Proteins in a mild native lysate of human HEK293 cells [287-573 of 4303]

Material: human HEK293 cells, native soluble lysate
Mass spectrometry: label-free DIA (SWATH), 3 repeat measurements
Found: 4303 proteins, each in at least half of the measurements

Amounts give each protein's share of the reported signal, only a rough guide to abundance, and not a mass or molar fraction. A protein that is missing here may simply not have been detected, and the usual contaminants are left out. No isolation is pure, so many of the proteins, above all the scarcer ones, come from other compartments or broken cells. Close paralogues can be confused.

SFPQ (Splicing factor, proline- and glutamine-rich) [P23246]: 0.066%; ACADM (Medium-chain specific acyl-CoA dehydrogenase, mitochondrial) [P11310]: 0.066%; SFXN1 (Sideroflexin-1) [Q9H9B4]: 0.066%; POTEF (POTE ankyrin domain family member F) [A5A3E0]: 0.066%; CBR1 (Carbonyl reductase [NADPH] 1) [P16152]: 0.065%; HMGB2 (High mobility group protein B2) [P26583]: 0.065%; GMPS (GMP synthase [glutamine-hydrolyzing]) [P49915]: 0.065%; ESYT1 (Extended synaptotagmin-1) [Q9BSJ8]: 0.065%; PSMA7 (Proteasome subunit alpha type-7) [O14818]: 0.065%; PSMC4 (26S proteasome regulatory subunit 6B) [P43686]: 0.065%; UBE2NL (Putative ubiquitin-conjugating enzyme E2 N-like) [Q5JXB2]: 0.065%.
MAP4 (Microtubule-associated protein 4) [P27816]: 0.065%; CLIC1 (Chloride intracellular channel protein 1) [O00299]: 0.065%; PRDX4 (Peroxiredoxin-4) [Q13162]: 0.064%; RPS8 (Small ribosomal subunit protein eS8) [P62241]: 0.064%; SLC1A5 (Neutral amino acid transporter B(0)) [Q15758]: 0.064%; SDHA (Succinate dehydrogenase [ubiquinone] flavoprotein subunit, mitochondrial) [P31040]: 0.064%; PFAS (Phosphoribosylformylglycinamidine synthase) [O15067]: 0.064%; SPTBN1 (Spectrin beta chain, non-erythrocytic 1) [Q01082]: 0.064%; SF3B3 (Splicing factor 3B subunit 3) [Q15393]: 0.064%; PFKP (ATP-dependent 6-phosphofructokinase, platelet type) [Q01813]: 0.064%; MARS1 (Methionine--tRNA ligase, cytoplasmic) [P56192]: 0.064%.
IARS2 (Isoleucine--tRNA ligase, mitochondrial) [Q9NSE4]: 0.063%; SMC1A (Structural maintenance of chromosomes protein 1A) [Q14683]: 0.063%; SERPINH1 (Serpin H1) [P50454]: 0.063%; NAA15 (N-alpha-acetyltransferase 15, NatA auxiliary subunit) [Q9BXJ9]: 0.063%; PTBP1 (Polypyrimidine tract-binding protein 1) [P26599]: 0.063%; CDK1 (Cyclin-dependent kinase 1) [P06493]: 0.063%; PDCD5 (Programmed cell death protein 5) [O14737]: 0.063%; ANP32A (Acidic leucine-rich nuclear phosphoprotein 32 family member A) [P39687]: 0.063%; DCTN2 (Dynactin subunit 2) [Q13561]: 0.063%; EIF3L (Eukaryotic translation initiation factor 3 subunit L) [Q9Y262]: 0.063%; SMC2 (Structural maintenance of chromosomes protein 2) [O95347]: 0.063%.
CLTCL1 (Clathrin heavy chain 2) [P53675]: 0.062%; IPO4 (Importin-4) [Q8TEX9]: 0.062%; PSMB2 (Proteasome subunit beta type-2) [P49721]: 0.062%; ETFA (Electron transfer flavoprotein subunit alpha, mitochondrial) [P13804]: 0.062%; HDGF (Hepatoma-derived growth factor) [P51858]: 0.062%; EZR (Ezrin) [P15311]: 0.062%; RPS12 (Small ribosomal subunit protein eS12) [P25398]: 0.062%; FSCN1 (Fascin) [Q16658]: 0.062%; RPS14 (Small ribosomal subunit protein uS11) [P62263]: 0.061%; PSME3 (Proteasome activator complex subunit 3) [P61289]: 0.061%; ERP29 (Endoplasmic reticulum resident protein 29) [P30040]: 0.061%.
CACYBP (Calcyclin-binding protein) [Q9HB71]: 0.06%; AHNAK (Neuroblast differentiation-associated protein AHNAK) [Q09666]: 0.06%; RPS21 (Small ribosomal subunit protein eS21) [P63220]: 0.06%; TNPO1 (Transportin-1) [Q92973]: 0.059%; MSN (Moesin) [P26038]: 0.059%; DDT (D-dopachrome decarboxylase) [P30046]: 0.059%; ABCE1 (ATP-binding cassette sub-family E member 1) [P61221]: 0.058%; RTCB (RNA-splicing ligase RtcB homolog) [Q9Y3I0]: 0.058%; CTSD (Cathepsin D) [P07339]: 0.058%; SAE1 (SUMO-activating enzyme subunit 1) [Q9UBE0]: 0.058%; FARSB (Phenylalanine--tRNA ligase beta subunit) [Q9NSD9]: 0.057%.
EIF3E (Eukaryotic translation initiation factor 3 subunit E) [P60228]: 0.057%; PSMC1 (26S proteasome regulatory subunit 4) [P62191]: 0.057%; GLUD2 (Glutamate dehydrogenase 2, mitochondrial) [P49448]: 0.057%; A6NKZ8: 0.057%; HNRNPA1 (Heterogeneous nuclear ribonucleoprotein A1) [P09651]: 0.057%; PNP (Purine nucleoside phosphorylase) [P00491]: 0.056%; EIF2S1 (Eukaryotic translation initiation factor 2 subunit 1) [P05198]: 0.056%; SMC3 (Structural maintenance of chromosomes protein 3) [Q9UQE7]: 0.056%; CYB5R3 (NADH-cytochrome b5 reductase 3) [P00387]: 0.056%; ADSS2 (Adenylosuccinate synthetase isozyme 2) [P30520]: 0.055%; DHX9 (ATP-dependent RNA helicase A) [Q08211]: 0.055%.
TXNDC5 (Thioredoxin domain-containing protein 5) [Q8NBS9]: 0.055%; PGK2 (Phosphoglycerate kinase 2) [P07205]: 0.055%; RPN2 (Dolichyl-diphosphooligosaccharide--protein glycosyltransferase subunit 2) [P04844]: 0.055%; RPS20 (Small ribosomal subunit protein uS10) [P60866]: 0.055%; NSF (Vesicle-fusing ATPase) [P46459]: 0.054%; CCAR2 (Cell cycle and apoptosis regulator protein 2) [Q8N163]: 0.054%; STOML2 (Stomatin-like protein 2, mitochondrial) [Q9UJZ1]: 0.054%; U2AF2 (Splicing factor U2AF 65 kDa subunit) [P26368]: 0.054%; MAT2A (S-adenosylmethionine synthase isoform type-2) [P31153]: 0.054%; HM13 (Signal peptide peptidase) [Q8TCT9]: 0.054%; ESD (S-formylglutathione hydrolase) [P10768]: 0.054%.
EFTUD2 (116 kDa U5 small nuclear ribonucleoprotein component) [Q15029]: 0.054%; HACD3 (Very-long-chain (3R)-3-hydroxyacyl-CoA dehydratase 3) [Q9P035]: 0.054%; SNRNP200 (U5 small nuclear ribonucleoprotein 200 kDa helicase) [O75643]: 0.053%; ACOT7 (Cytosolic acyl coenzyme A thioester hydrolase) [O00154]: 0.053%; PUF60 (Poly(U)-binding-splicing factor PUF60) [Q9UHX1]: 0.053%; RPL5 (Large ribosomal subunit protein uL18) [P46777]: 0.053%; DNM1L (Dynamin-1-like protein) [O00429]: 0.053%; DNAJC7 (DnaJ homolog subfamily C member 7) [Q99615]: 0.053%; HARS1 (Histidine--tRNA ligase, cytoplasmic) [P12081]: 0.053%; PRDX5 (Peroxiredoxin-5, mitochondrial) [P30044]: 0.053%; EIF3I (Eukaryotic translation initiation factor 3 subunit I) [Q13347]: 0.053%.
NDUFS1 (NADH-ubiquinone oxidoreductase 75 kDa subunit, mitochondrial) [P28331]: 0.053%; XPO5 (Exportin-5) [Q9HAV4]: 0.053%; HADHA (Trifunctional enzyme subunit alpha, mitochondrial) [P40939]: 0.053%; RNPEP (Aminopeptidase B) [Q9H4A4]: 0.052%; DARS2 (Aspartate--tRNA ligase, mitochondrial) [Q6PI48]: 0.052%; ATP5PD (ATP synthase peripheral stalk subunit d, mitochondrial) [O75947]: 0.052%; HNRNPA2B1 (Heterogeneous nuclear ribonucleoproteins A2/B1) [P22626]: 0.052%; ENO3 (Beta-enolase) [P13929]: 0.052%; MSH2 (DNA mismatch repair protein Msh2) [P43246]: 0.052%; COPB1 (Coatomer subunit beta) [P53618]: 0.051%; EPB41L2 (Band 4.1-like protein 2) [O43491]: 0.051%.
COX5A (Cytochrome c oxidase subunit 5A, mitochondrial) [P20674]: 0.051%; AIMP1 (Aminoacyl tRNA synthase complex-interacting multifunctional protein 1) [Q12904]: 0.051%; GOT1 (Aspartate aminotransferase, cytoplasmic) [P17174]: 0.051%; HSPA4L (Heat shock 70 kDa protein 4L) [O95757]: 0.051%; RCN1 (Reticulocalbin-1) [Q15293]: 0.051%; ME2 (NAD-dependent malic enzyme, mitochondrial) [P23368]: 0.051%; TPM3 (Tropomyosin alpha-3 chain) [P06753]: 0.05%; KPNA2 (Importin subunit alpha-1) [P52292]: 0.05%; HSP90AA5P (Putative heat shock protein HSP 90-alpha A5) [Q58FG0]: 0.05%; SF3B2 (Splicing factor 3B subunit 2) [Q13435]: 0.05%; NAMPT (Nicotinamide phosphoribosyltransferase) [P43490]: 0.05%.
RPS6 (Small ribosomal subunit protein eS6) [P62753]: 0.05%; HSP90B2P (Putative endoplasmin-like protein) [Q58FF3]: 0.05%; IDE (Insulin-degrading enzyme) [P14735]: 0.05%; RPS28 (Small ribosomal subunit protein eS28) [P62857]: 0.049%; MT-CO2 (Cytochrome c oxidase subunit 2) [P00403]: 0.049%; G3BP1 (Ras GTPase-activating protein-binding protein 1) [Q13283]: 0.049%; PSMC6 (26S proteasome regulatory subunit 10B) [P62333]: 0.049%; API5 (Apoptosis inhibitor 5) [Q9BZZ5]: 0.049%; PITRM1 (Presequence protease, mitochondrial) [Q5JRX3]: 0.049%; CSDE1 (Cold shock domain-containing protein E1) [O75534]: 0.049%; RPS10 (Small ribosomal subunit protein eS10) [P46783]: 0.049%.
GSTP1 (Glutathione S-transferase P) [P09211]: 0.048%; AKAP12 (A-kinase anchor protein 12) [Q02952]: 0.048%; EIF3F (Eukaryotic translation initiation factor 3 subunit F) [O00303]: 0.048%; IDH3A (Isocitrate dehydrogenase [NAD] subunit alpha, mitochondrial) [P50213]: 0.048%; CAPZB (F-actin-capping protein subunit beta) [P47756]: 0.048%; DDX17 (Probable ATP-dependent RNA helicase DDX17) [Q92841]: 0.048%; SRM (Spermidine synthase) [P19623]: 0.048%; ARHGDIA (Rho GDP-dissociation inhibitor 1) [P52565]: 0.048%; PSMA6 (Proteasome subunit alpha type-6) [P60900]: 0.048%; RAD23B (UV excision repair protein RAD23 homolog B) [P54727]: 0.048%; RPL10A (Large ribosomal subunit protein uL1) [P62906]: 0.048%.
PSMD3 (26S proteasome non-ATPase regulatory subunit 3) [O43242]: 0.048%; IPO7 (Importin-7) [O95373]: 0.048%; ILF3 (Interleukin enhancer-binding factor 3) [Q12906]: 0.048%; ACTN1 (Alpha-actinin-1) [P12814]: 0.048%; LCP1 (Plastin-2) [P13796]: 0.047%; PMPCA (Mitochondrial-processing peptidase subunit alpha) [Q10713]: 0.047%; FKBP10 (Peptidyl-prolyl cis-trans isomerase FKBP10) [Q96AY3]: 0.047%; VPS35 (Vacuolar protein sorting-associated protein 35) [Q96QK1]: 0.047%; PSMC5 (26S proteasome regulatory subunit 8) [P62195]: 0.047%; ATP6V1A (V-type proton ATPase catalytic subunit A) [P38606]: 0.047%; RPL12 (Large ribosomal subunit protein uL11) [P30050]: 0.047%.
PWP2 (Periodic tryptophan protein 2 homolog) [Q15269]: 0.047%; SYNCRIP (Heterogeneous nuclear ribonucleoprotein Q) [O60506]: 0.047%; ATP1B3 (Sodium/potassium-transporting ATPase subunit beta-3) [P54709]: 0.047%; HNRNPD (Heterogeneous nuclear ribonucleoprotein D0) [Q14103]: 0.047%; ANXA11 (Annexin A11) [P50995]: 0.047%; CNPY2 (Protein canopy homolog 2) [Q9Y2B0]: 0.046%; RPL23A (Large ribosomal subunit protein uL23) [P62750]: 0.046%; GATD3 (Glutamine amidotransferase-like class 1 domain-containing protein 3, mitochondrial) [P0DPI2]: 0.046%; KARS1 (Lysine--tRNA ligase) [Q15046]: 0.046%; PRMT5 (Protein arginine N-methyltransferase 5) [O14744]: 0.046%; ETF1 (Eukaryotic peptide chain release factor subunit 1) [P62495]: 0.046%.
LRRC47 (Leucine-rich repeat-containing protein 47) [Q8N1G4]: 0.046%; SDHB (Succinate dehydrogenase [ubiquinone] iron-sulfur subunit, mitochondrial) [P21912]: 0.046%; NUDT5 (ADP-sugar pyrophosphatase) [Q9UKK9]: 0.046%; PRPF8 (Pre-mRNA-processing-splicing factor 8) [Q6P2Q9]: 0.046%; PGM1 (Phosphoglucomutase-1) [P36871]: 0.046%; SRRT (Serrate RNA effector molecule homolog) [Q9BXP5]: 0.046%; H1-4 (Histone H1.4) [P10412]: 0.046%; PCMT1 (Protein-L-isoaspartate(D-aspartate) O-methyltransferase) [P22061]: 0.046%; EPPK1 (Epiplakin) [P58107]: 0.046%; PSMA3 (Proteasome subunit alpha type-3) [P25788]: 0.046%; LAP3 (Cytosol aminopeptidase) [P28838]: 0.046%.
TCOF1 (Treacle protein) [Q13428]: 0.046%; LONP1 (Lon protease homolog, mitochondrial) [P36776]: 0.045%; PDHB (Pyruvate dehydrogenase E1 component subunit beta, mitochondrial) [P11177]: 0.045%; EIF3CL (Eukaryotic translation initiation factor 3 subunit C-like protein) [B5ME19]: 0.045%; PTMA (Prothymosin alpha) [P06454]: 0.045%; RPL13 (Large ribosomal subunit protein eL13) [P26373]: 0.045%; FKBP3 (Peptidyl-prolyl cis-trans isomerase FKBP3) [Q00688]: 0.045%; ECH1 (Delta(3,5)-Delta(2,4)-dienoyl-CoA isomerase, mitochondrial) [Q13011]: 0.045%; UQCRC2 (Cytochrome b-c1 complex subunit 2, mitochondrial) [P22695]: 0.045%; TUBB6 (Tubulin beta-6 chain) [Q9BUF5]: 0.044%; SARS1 (Serine--tRNA ligase, cytoplasmic) [P49591]: 0.044%.
G6PD (Glucose-6-phosphate 1-dehydrogenase) [P11413]: 0.044%; MYL6 (Myosin light polypeptide 6) [P60660]: 0.044%; MSH6 (DNA mismatch repair protein Msh6) [P52701]: 0.044%; HCFC1 (Host cell factor 1) [P51610]: 0.044%; PMPCB (Mitochondrial-processing peptidase subunit beta) [O75439]: 0.044%; DCTN1 (Dynactin subunit 1) [Q14203]: 0.044%; KRT18 (Keratin, type I cytoskeletal 18) [P05783]: 0.044%; TIMM50 (Mitochondrial import inner membrane translocase subunit TIM50) [Q3ZCQ8]: 0.044%; PDLIM1 (PDZ and LIM domain protein 1) [O00151]: 0.044%; NCAPD2 (Condensin complex subunit 1) [Q15021]: 0.044%; BAG6 (Large proline-rich protein BAG6) [P46379]: 0.044%.
FEN1 (Flap endonuclease 1) [P39748]: 0.044%; GLUD1 (Glutamate dehydrogenase 1, mitochondrial) [P00367]: 0.044%; KTN1 (Kinectin) [Q86UP2]: 0.043%; PSMD13 (26S proteasome non-ATPase regulatory subunit 13) [Q9UNM6]: 0.043%; RPL23 (Large ribosomal subunit protein uL14) [P62829]: 0.043%; RPL7A (Large ribosomal subunit protein eL8) [P62424]: 0.042%; DNMT1 (DNA (cytosine-5)-methyltransferase 1) [P26358]: 0.042%; COPB2 (Coatomer subunit beta') [P35606]: 0.042%; ANP32B (Acidic leucine-rich nuclear phosphoprotein 32 family member B) [Q92688]: 0.042%; HMGCS1 (Hydroxymethylglutaryl-CoA synthase, cytoplasmic) [Q01581]: 0.042%; TPP2 (Tripeptidyl-peptidase 2) [P29144]: 0.042%.
RPS15A (Small ribosomal subunit protein uS8) [P62244]: 0.042%; PPAT (Amidophosphoribosyltransferase) [Q06203]: 0.042%; WARS1 (Tryptophan--tRNA ligase, cytoplasmic) [P23381]: 0.042%; PFDN5 (Prefoldin subunit 5) [Q99471]: 0.042%; NFKB2 (Nuclear factor NF-kappa-B p100 subunit) [Q00653]: 0.042%; ANP32E (Acidic leucine-rich nuclear phosphoprotein 32 family member E) [Q9BTT0]: 0.042%; TTLL12 (Tubulin--tyrosine ligase-like protein 12) [Q14166]: 0.042%; MRPL12 (Large ribosomal subunit protein bL12m) [P52815]: 0.042%; SRP68 (Signal recognition particle subunit SRP68) [Q9UHB9]: 0.042%; PFDN2 (Prefoldin subunit 2) [Q9UHV9]: 0.042%; CYC1 (Cytochrome c1, heme protein, mitochondrial) [P08574]: 0.042%.
CTTN (Src substrate cortactin) [Q14247]: 0.042%; H1-6 (Histone H1t) [P22492]: 0.041%; RPS11 (Small ribosomal subunit protein uS17) [P62280]: 0.041%; ACTR2 (Actin-related protein 2) [P61160]: 0.041%; STUB1 (E3 ubiquitin-protein ligase CHIP) [Q9UNE7]: 0.041%; HADHB (Trifunctional enzyme subunit beta, mitochondrial) [P55084]: 0.041%; APMAP (Adipocyte plasma membrane-associated protein) [Q9HDC9]: 0.041%; RPL18 (Large ribosomal subunit protein eL18) [Q07020]: 0.041%; PPM1G (Protein phosphatase 1G) [O15355]: 0.041%; TOMM70 (Mitochondrial import receptor subunit TOM70) [O94826]: 0.041%; RNH1 (Ribonuclease inhibitor) [P13489]: 0.04%.
RPL31 (Large ribosomal subunit protein eL31) [P62899]: 0.04%; RBBP7 (Histone-binding protein RBBP7) [Q16576]: 0.04%; ERO1A (ERO1-like protein alpha) [Q96HE7]: 0.04%; ACTR3 (Actin-related protein 3) [P61158]: 0.04%; RRM1 (Ribonucleoside-diphosphate reductase large subunit) [P23921]: 0.04%; PGRMC1 (Membrane-associated progesterone receptor component 1) [O00264]: 0.04%; RPS7 (Small ribosomal subunit protein eS7) [P62081]: 0.04%; ACAT2 (Acetyl-CoA acetyltransferase, cytosolic) [Q9BWD1]: 0.04%; DDOST (Dolichyl-diphosphooligosaccharide--protein glycosyltransferase 48 kDa subunit) [P39656]: 0.04%; DHX15 (ATP-dependent RNA helicase DHX15) [O43143]: 0.04%; ARCN1 (Coatomer subunit delta) [P48444]: 0.04%.
DDX5 (Probable ATP-dependent RNA helicase DDX5) [P17844]: 0.04%; AHSA1 (Activator of 90 kDa heat shock protein ATPase homolog 1) [O95433]: 0.04%; DNAJA1 (DnaJ homolog subfamily A member 1) [P31689]: 0.04%; HEXB (Beta-hexosaminidase subunit beta) [P07686]: 0.04%; RTRAF (RNA transcription, translation and transport factor protein) [Q9Y224]: 0.039%; SCP2 (Sterol carrier protein 2) [P22307]: 0.039%; EEA1 (Early endosome antigen 1) [Q15075]: 0.039%; ELOB (Elongin-B) [Q15370]: 0.039%; DDX21 (Nucleolar RNA helicase 2) [Q9NR30]: 0.039%; VAT1 (Synaptic vesicle membrane protein VAT-1 homolog) [Q99536]: 0.039%; CDC37 (Hsp90 co-chaperone Cdc37) [Q16543]: 0.039%.
GDI1 (Rab GDP dissociation inhibitor alpha) [P31150]: 0.039%; HSP90AB3P (Putative heat shock protein HSP 90-beta-3) [Q58FF7]: 0.039%; NSFL1C (NSFL1 cofactor p47) [Q9UNZ2]: 0.039%; SRRM2 (Serine/arginine repetitive matrix protein 2) [Q9UQ35]: 0.039%; ANXA7 (Annexin A7) [P20073]: 0.039%; RPL26 (Large ribosomal subunit protein uL24) [P61254]: 0.038%; GARS1 (Glycine--tRNA ligase) [P41250]: 0.038%; TMX1 (Thioredoxin-related transmembrane protein 1) [Q9H3N1]: 0.038%; RPL17 (Large ribosomal subunit protein uL22) [P18621]: 0.038%; PSMD6 (26S proteasome non-ATPase regulatory subunit 6) [Q15008]: 0.038%; AP2B1 (AP-2 complex subunit beta) [P63010]: 0.038%.
ACAA2 (3-ketoacyl-CoA thiolase, mitochondrial) [P42765]: 0.038%; SF1 (Splicing factor 1) [Q15637]: 0.038%; RPL8 (Large ribosomal subunit protein uL2) [P62917]: 0.038%; TMPO (Lamina-associated polypeptide 2, isoform alpha) [P42166]: 0.038%; COPS4 (COP9 signalosome complex subunit 4) [Q9BT78]: 0.038%; FAM117A (Protein FAM117A) [Q9C073]: 0.038%; IRS1 (Insulin receptor substrate 1) [P35568]: 0.038%; CNDP2 (Cytosolic non-specific dipeptidase) [Q96KP4]: 0.038%; EIF5 (Eukaryotic translation initiation factor 5) [P55010]: 0.038%; ECPAS (Proteasome adapter and scaffold protein ECM29) [Q5VYK3]: 0.038%; PDCD4 (Programmed cell death protein 4) [Q53EL6]: 0.038%.
EIF4G2 (Eukaryotic translation initiation factor 4 gamma 2) [P78344]: 0.038%; CPNE3 (Copine-3) [O75131]: 0.038%; USP14 (Ubiquitin carboxyl-terminal hydrolase 14) [P54578]: 0.038%; DTYMK (Thymidylate kinase) [P23919]: 0.038%; SF3A3 (Splicing factor 3A subunit 3) [Q12874]: 0.037%; TBCB (Tubulin-folding cofactor B) [Q99426]: 0.037%; LETM1 (Mitochondrial proton/calcium exchanger protein) [O95202]: 0.037%; BLVRA (Biliverdin reductase A) [P53004]: 0.037%; AKR1A1 (Aldo-keto reductase family 1 member A1) [P14550]: 0.037%; PSMA4 (Proteasome subunit alpha type-4) [P25789]: 0.037%; PSME1 (Proteasome activator complex subunit 1) [Q06323]: 0.037%.
SNRPA1 (U2 small nuclear ribonucleoprotein A') [P09661]: 0.037%; FANCI (Fanconi anemia group I protein) [Q9NVI1]: 0.037%; NDUFS2 (NADH dehydrogenase [ubiquinone] iron-sulfur protein 2, mitochondrial) [O75306]: 0.037%; CNP (2',3'-cyclic-nucleotide 3'-phosphodiesterase) [P09543]: 0.036%; RPL27A (Large ribosomal subunit protein uL15) [P46776]: 0.036%; ATXN2L (Ataxin-2-like protein) [Q8WWM7]: 0.036%; NAXE (NAD(P)H-hydrate epimerase) [Q8NCW5]: 0.036%; SLC25A13 (Electrogenic aspartate/glutamate antiporter SLC25A13, mitochondrial) [Q9UJS0]: 0.036%; NDUFS3 (NADH dehydrogenase [ubiquinone] iron-sulfur protein 3, mitochondrial) [O75489]: 0.036%; RBBP4 (Histone-binding protein RBBP4) [Q09028]: 0.036%; SRI (Sorcin) [P30626]: 0.036%.
ALDOC (Fructose-bisphosphate aldolase C) [P09972]: 0.036%.